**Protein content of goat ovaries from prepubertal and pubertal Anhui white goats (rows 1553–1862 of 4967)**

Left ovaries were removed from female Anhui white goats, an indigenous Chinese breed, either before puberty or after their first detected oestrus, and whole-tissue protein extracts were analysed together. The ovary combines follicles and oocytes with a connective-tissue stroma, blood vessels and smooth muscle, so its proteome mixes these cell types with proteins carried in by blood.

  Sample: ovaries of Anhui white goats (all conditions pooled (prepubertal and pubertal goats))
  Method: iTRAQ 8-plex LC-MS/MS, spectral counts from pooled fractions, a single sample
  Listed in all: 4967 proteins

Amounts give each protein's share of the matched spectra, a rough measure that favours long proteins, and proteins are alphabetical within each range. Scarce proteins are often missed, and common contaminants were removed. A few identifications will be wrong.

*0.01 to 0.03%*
gene	description
A0A452DRR5	Rab3 GTPase-activating protein catalytic subunit
A0A452E8H3	Copper transport protein ATOX1
A0A452F604	U1 small nuclear ribonucleoprotein 70 kDa
A0A452FU56	Flavodoxin-like domain-containing protein
A0A452G6W6	NSFL1 cofactor p47
A0A8C2PAJ9	Huntingtin-interacting protein 1-related protein
A0A8C2PGB7	peptidylprolyl isomerase
A0A8C2PGJ8	Actin binding LIM protein 1
A0A8C2QYX9	Protein SGT1 homolog
A0A8C2R414	peptidylprolyl isomerase
A0A8C2RBP1	Serine protease HGFAC
A0A8C2RNG1	Eukaryotic translation initiation factor 4H
A0A8C2RNK5	Translocase of outer mitochondrial membrane 40
A0A8C2SAQ2	Tenascin XB
A0A8C2SJT2	Hepatocyte growth factor-like protein
AARS2	Alanine--tRNA ligase
ABCF1	ATP-binding cassette sub-family F member 1
ABHD11	sn-1-specific diacylglycerol lipase ABHD11
ACAA1	Acetyl-CoA acyltransferase 1
ACADL	Long-chain specific acyl-CoA dehydrogenase, mitochondrial
ACADSB	Short/branched chain specific acyl-CoA dehydrogenase, mitochondrial
ACAP2	Arf-GAP with coiled-coil, ANK repeat and PH domain-containing protein
ACSS1	Acetyl-coenzyme A synthetase
ACTL6A	Actin like 6A
ACTR1A	Beta-centractin
ADO	2-aminoethanethiol dioxygenase
AGO3	Protein argonaute-3
AGPS	Alkylglycerone-phosphate synthase
AHSA1	Activator of 90 kDa heat shock protein ATPase homolog 1
AIDA	Axin interactor, dorsalization-associated protein
AIFM2	Ferroptosis suppressor protein 1
AIP	peptidylprolyl isomerase
ALDH16A1	Aldehyde dehydrogenase family 16 member A1
ALDH4A1	Multifunctional fusion protein
ANK3	Ankyrin 3
ANO6	Anoctamin
ANP32B	Acidic leucine-rich nuclear phosphoprotein 32 family member
ARAP1	Arf-GAP with Rho-GAP domain, ANK repeat and PH domain-containing protein 1
ARHGAP17	Rho GTPase-activating protein 17
ARID1B	AT-rich interaction domain 1B
ARL8A	ARF like GTPase 8A
ARMC10	Armadillo repeat containing 10
ARPC1B	Actin-related protein 2/3 complex subunit
ATP11C	Phospholipid-transporting ATPase
ATP5IF1	ATPase inhibitor, mitochondrial
ATP6V1C1	V-type proton ATPase subunit C
BAG6	Large proline-rich protein BAG6
BCAM	Basal cell adhesion molecule
BICD2	BICD cargo adaptor 2
BIRC6	Dual E2 ubiquitin-conjugating enzyme/E3 ubiquitin-protein ligase BIRC6
BPNT2	Golgi-resident adenosine 3',5'-bisphosphate 3'-phosphatase
CACHD1	VWFA and cache domain-containing protein 1
CALB2	Calretinin
CAMKK2	Calcium/calmodulin dependent protein kinase kinase 2
CAPG	Macrophage-capping protein
CARMIL1	Capping protein regulator and myosin 1 linker 1
CAVIN3	Caveolae associated protein 3
CBX5	Chromobox 5
CCDC22	Coiled-coil domain-containing protein 22
CD2AP	CD2-associated protein
CDH2	Cadherin-2
CDH5	Cadherin-5
CENPC	Centromere protein C
CLASP2	CLIP-associating protein 1
CLUH	Clustered mitochondria protein homolog
CMBL	Carboxymethylenebutenolidase homolog
COG5	Conserved oligomeric Golgi complex subunit 5
COL4A2	Collagen type IV alpha 2 chain
CPB2	Carboxypeptidase B2
CPSF1	Cleavage and polyadenylation specificity factor subunit 1
CPT1A	Carnitine O-palmitoyltransferase 1, muscle isoform
CRMP1	Dihydropyrimidinase-related protein 1
CSRP2	Cysteine and glycine-rich protein 2
CSTF3	Cleavage stimulation factor subunit 3
CTSA	Carboxypeptidase
DBN1	Drebrin
DBNL	Drebrin like
DDX18	ATP-dependent RNA helicase
DECR1	2,4-dienoyl-CoA reductase [(3E)-enoyl-CoA-producing], mitochondrial
DFFA	DNA fragmentation factor subunit alpha
DHX36	ATP-dependent DNA/RNA helicase DHX36
DNAJA1	DnaJ homolog subfamily A member 1
DNAJC10	DnaJ homolog subfamily C member 10
DNAJC7	DnaJ homolog subfamily C member 7
DOCK6	Dedicator of cytokinesis 6
DOCK9	Dedicator of cytokinesis 9
DYNC1LI2	Dynein light intermediate chain
ECE1	Endothelin-converting enzyme 1
EFL1	Elongation factor-like GTPase 1
EGFLAM	Pikachurin
EHHADH	Peroxisomal bifunctional enzyme
EIF2S2	Eukaryotic translation initiation factor 2 subunit 2
EIF3F	Eukaryotic translation initiation factor 3 subunit F
EIF3I	Eukaryotic translation initiation factor 3 subunit I
EIF4E	Eukaryotic translation initiation factor 4E
EIF4G3	Eukaryotic translation initiation factor 4 gamma 3
EIF5	Eukaryotic translation initiation factor 5
ELMO1	Engulfment and cell motility 1
ELOB	Elongin-B
ELP3	Elongator complex protein 3
ENG	Endoglin
ENPEP	Aminopeptidase
EPHB2	Ephrin type-B receptor 2
ETHE1	Persulfide dioxygenase ETHE1, mitochondrial
EXOC1	Exocyst complex component 1
EXOC2	Exocyst complex component 2
F13B	Coagulation factor XIII B chain
F5	Coagulation factor V
FAM114A1	Family with sequence similarity 114 member A1
FARP1	FERM, ARHGEF and pleckstrin domain-containing protein 1
FAT4	Protocadherin Fat 4
FBXW8	F-box/WD repeat-containing protein 8
FKBP3	peptidylprolyl isomerase
FKBP7	peptidylprolyl isomerase
FMNL2	Formin like 2
FST	Follistatin
G3BP1	Ras GTPase-activating protein-binding protein 1
GBE1	1,4-alpha-glucan-branching enzyme
GFM1	Elongation factor G, mitochondrial
GLA	Alpha-galactosidase
GOLGA2	Golgin A2
GPS1	COP9 signalosome complex subunit 1
GPX3	glutathione peroxidase
GTF3C1	Ral transcription factor IIIC subunit 1
GTPBP1	GTP-binding protein 1
GYG1	glycogenin glucosyltransferase
HDGFL3	HDGF like 3
HDHD2	Haloacid dehalogenase-like hydrolase domain-containing protein 2
HEXB	Beta-hexosaminidase
hip2	Ubiquitin-conjugating enzyme E2 K
HMGB2	High mobility group protein B2
HNRNPA0	Heterogeneous nuclear ribonucleoprotein A0
HSD17B11	Estradiol 17-beta-dehydrogenase 11
HSD17B12	Very-long-chain 3-oxoacyl-CoA reductase
HSPBP1	Hsp70-binding protein 1
ICAM1	Intercellular adhesion molecule 1
IDH3G	Isocitrate dehydrogenase
IFIT5	Interferon induced protein with tetratricopeptide repeats 5
IGFBP7	Insulin-like growth factor-binding protein 7
IMPA1	Inositol-1-monophosphatase
IRF2BP1	Interferon regulatory factor 2 binding protein 1
ISCU	Iron-sulfur cluster assembly enzyme ISCU
ITGA8	Integrin alpha-8
ITPR2	Inositol 1,4,5-trisphosphate receptor
IVD	Isovaleryl-CoA dehydrogenase, mitochondrial
KDM1A	Lysine-specific histone demethylase
KIF2A	Kinesin-like protein
KRT18	Keratin 18
LACTB	Serine beta-lactamase-like protein LACTB, mitochondrial
LEMD2	LEM domain-containing protein 2
LOC102169480	Dehydrogenase/reductase SDR family member 4
LOC102181889	D-dopachrome decarboxylase
LOC102185735	MHC class I-like antigen recognition-like domain-containing protein
LOC102191741	Cytochrome c oxidase subunit 5A, mitochondrial
LOC102191770	FAM21/CAPZIP domain-containing protein
LOC108636844	Iron-binding zinc finger CDGSH type domain-containing protein
LOC108637378	Tropomyosin alpha-3 chain
LOC108637382	peptidylprolyl isomerase
LSS	Terpene cyclase/mutase family member
LUC7L3	Luc7-like protein
MACROD1	Mono-ADP ribosylhydrolase 1
MAN2A1	Alpha-mannosidase
MAP2K6	mitogen-activated protein kinase kinase
MAP4K4	non-specific serine/threonine protein kinase
MCCC1	Methylcrotonoyl-CoA carboxylase subunit alpha, mitochondrial
MCCC2	Methylcrotonoyl-CoA carboxylase beta chain, mitochondrial
MDN1	Midasin
MECP2	Methyl-CpG-binding protein 2
MFAP4	Microfibril-associated glycoprotein 4
MGAM	Maltase-glucoamylase
MON2	Protein MON2 homolog
MRTO4	Ribosome assembly factor mrt4
MSI2	RNA-binding protein Musashi homolog 2
MTA1	Metastasis associated 1
MTARC2	Mitochondrial amidoxime reducing component 2
MXRA8	Matrix remodeling-associated protein 8
MYG1	MYG1 exonuclease
NAA15	N-alpha-acetyltransferase 15, NatA auxiliary subunit
NAGK	N-acetyl-D-glucosamine kinase
NCBP1	Nuclear cap-binding protein subunit 1
NDRG1	N-myc downstream regulated 1
NDUFS2	NADH dehydrogenase [ubiquinone] iron-sulfur protein 2, mitochondrial
NDUFV2	NADH dehydrogenase [ubiquinone] flavoprotein 2, mitochondrial
NEK7	NEK6-subfamily protein kinase
NFIC	Nuclear factor 1
NFKB1	Nuclear factor NF-kappa-B p105 subunit
NIPSNAP3B	Nipsnap homolog 3A
NLN	Neurolysin, mitochondrial
NLRX1	NLR family member X1
NOP58	Nucleolar protein 58
NPTN	Neuroplastin
NQO1	NAD(P)H dehydrogenase [quinone] 1
NR2F2	Nuclear receptor subfamily 2 group F member 2
NUP107	Nuclear pore complex protein
NUP54	54 kDa nucleoporin
OTUB1	Ubiquitin thioesterase
PACSIN2	Protein kinase C and casein kinase substrate in neurons 2
PALM	Paralemmin-1
PDGFRA	Platelet-derived growth factor receptor alpha
PDLIM3	PDZ and LIM domain protein 3
PFDN6	Prefoldin subunit 6
PFN2	Profilin
PGAM5	Serine/threonine-protein phosphatase PGAM5, mitochondrial
PHGDH	D-3-phosphoglycerate dehydrogenase
PI4KA	1-phosphatidylinositol 4-kinase
PIP4K2A	Phosphatidylinositol 5-phosphate 4-kinase type-2 alpha
PITHD1	PITH domain-containing protein 1
PLBD2	Phospholipase B-like
PLD3	5'-3' exonuclease PLD3
PMM2	Phosphomannomutase
PNPT1	polyribonucleotide nucleotidyltransferase
POFUT2	GDP-fucose protein O-fucosyltransferase 2
POLR2E	DNA-directed RNA polymerases I, II, and III subunit RPABC1
PPM1F	Protein phosphatase 1F
PPP1R12C	Protein phosphatase 1 regulatory subunit
PPP1R9B	Protein phosphatase 1 regulatory subunit 9B
PPP3CA	Serine/threonine-protein phosphatase
PPP6C	Serine/threonine-protein phosphatase
PRDX4	thioredoxin-dependent peroxiredoxin
PROS1	Vitamin K-dependent protein S
PRPF3	U4/U6 small nuclear ribonucleoprotein Prp3
PRPF31	U4/U6 small nuclear ribonucleoprotein Prp31
PRPF40A	Pre-mRNA-processing factor 40 homolog A
PRUNE1	Exopolyphosphatase PRUNE1
PSMD10	26S proteasome non-ATPase regulatory subunit 10
PTPA	Serine/threonine-protein phosphatase 2A activator
PTPN11	Tyrosine-protein phosphatase non-receptor type
PTPRS	Receptor-type tyrosine-protein phosphatase S
QKI	KH domain-containing RNA-binding protein QKI
QSOX1	Sulfhydryl oxidase
RAB12	Ras-related protein Rab-12
RAB18	Ras-related protein Rab-18
RABEP1	Rab GTPase-binding effector protein 1
RAD21	RAD21 cohesin complex component
RALB	small monomeric GTPase
RANBP1	Ran-specific GTPase-activating protein
RASIP1	Ras-interacting protein 1
RBM10	RNA binding motif protein 10
RBM15	RNA-binding protein 15
RIC8A	Synembryn
RIDA	2-iminobutanoate/2-iminopropanoate deaminase
RPL11	Large ribosomal subunit protein uL5
RPL14	Large ribosomal subunit protein eL14
RPL19	Ribosomal protein L19
RPL21	Large ribosomal subunit protein eL21
RPL23A	Large ribosomal subunit protein uL23
RPL6	60S ribosomal protein L6
RPS20	Small ribosomal subunit protein uS10
RPS28	Small ribosomal subunit protein eS28
RRAS	RAS related
SAFB2	Scaffold attachment factor B2
SARDH	Sarcosine dehydrogenase, mitochondrial
SARS2	Serine--tRNA ligase, mitochondrial
SCFD2	Sec1 family domain containing 2
SCPEP1	Carboxypeptidase
SCRN1	Secernin 1
SCYL1	N-terminal kinase-like protein
SDHB	Succinate dehydrogenase [ubiquinone] iron-sulfur subunit, mitochondrial
SEC13	Protein SEC13 homolog
SERPINA6	Corticosteroid-binding globulin
SGCD	Sarcoglycan delta
SLC25A20	Mitochondrial carnitine/acylcarnitine carrier protein
SLC25A5	ADP/ATP translocase
SLC38A10	Solute carrier family 38 member 10
SMC2	Structural maintenance of chromosomes protein
SMS	Spermine synthase
SNX9	Sorting nexin
SORD	Sorbitol dehydrogenase
SPARC	SPARC
SPTA1	Spectrin alpha chain, erythrocytic 1
STAT6	Signal transducer and activator of transcription
STRN	Striatin
STT3A	Dolichyl-diphosphooligosaccharide--protein glycosyltransferase subunit STT3A
SUOX	Sulfite oxidase, mitochondrial
SYNPO	Synaptopodin
TASOR	Transcription activation suppressor
TBL2	Transducin beta-like protein 2
TES	Testin
THOC2	THO complex subunit 2
TIMM44	Mitochondrial import inner membrane translocase subunit TIM44
TM9SF2	Transmembrane 9 superfamily member
TMED9	Transmembrane p24 trafficking protein 9
TMX3	Protein disulfide-isomerase TMX3
TNPO3	Transportin-3
TPPP3	Tubulin polymerization-promoting protein family member 3
TRAPPC8	Trafficking protein particle complex subunit 8
TRIP11	Thyroid hormone receptor interactor 11
TRRAP	Transformation/transcription domain associated protein
TSN	Translin
TUBB6	Tubulin beta chain
TXNL1	Thioredoxin-like protein 1
TXNRD2	thioredoxin-disulfide reductase (NADPH)
UBAP2L	Ubiquitin associated protein 2 like
UBE2M	NEDD8-conjugating enzyme UBC12
UBFD1	Ubiquitin domain-containing protein UBFD1
UBTF	Nucleolar transcription factor 1
UPF2	Regulator of nonsense transcripts 2
VPS11	Vacuolar protein sorting-associated protein 11 homolog
VPS29	Vacuolar protein sorting-associated protein 29
VPS35L	VPS35 endosomal protein-sorting factor-like
VPS52	Vacuolar protein sorting-associated protein 52 homolog
WASF2	Wiskott-Aldrich syndrome protein family member
WBP11	WW domain binding protein 11
WDR44	WD repeat-containing protein 44
WDR82	WD repeat-containing protein 82
XPC	p125
XRCC5	X-ray repair cross-complementing protein 5
XRN2	5'-3' exoribonuclease
YAP1	Transcriptional coactivator YAP1
ZNFX1	NFX1-type zinc finger-containing protein 1